## Cytochrome c class I (ZMO0961) in Zymomonas mobilis

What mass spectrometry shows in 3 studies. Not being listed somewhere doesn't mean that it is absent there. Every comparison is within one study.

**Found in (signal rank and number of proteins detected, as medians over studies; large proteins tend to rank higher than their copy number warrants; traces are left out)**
- cultured cells	rank 1000 of 1500 (3 studies, 730 to 1000)

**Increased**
- cellobiose-adapted growth vs glucose growth [cell pellets of Zymomonas mobilis ZM4 expressing Caulobacter crescentus glycosyl hydrolase GH3]: 1.6-fold (n=3)
- sucrose-adapted growth vs glucose growth [cell pellets of Zymomonas mobilis ZM4 expressing Caulobacter crescentus glycosyl hydrolase GH3]: 1.7-fold (n=3)
- 6 h vs first sample during ammonium-limited shift to N2 fixation [anaerobic minimal-medium cultures of Zymomonas mobilis ZM4 grown on glucose]: 1.9-fold (n=3)
- 100% hydrolysate vs minimal medium [Zymomonas mobilis ZM4 cultures grown anaerobically]: 1.8-fold (n=3)

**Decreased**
- cellobiose-adapted growth vs glucose growth [extracellular fraction (culture supernatant) of Zymomonas mobilis ZM4 expressing Caulobacter crescentus glycosyl hydrolase GH3]: 5.6-fold (n=3)
- sucrose-adapted growth vs glucose growth [extracellular fraction (culture supernatant) of Zymomonas mobilis ZM4 expressing Caulobacter crescentus glycosyl hydrolase GH3]: 7.8-fold (n=3)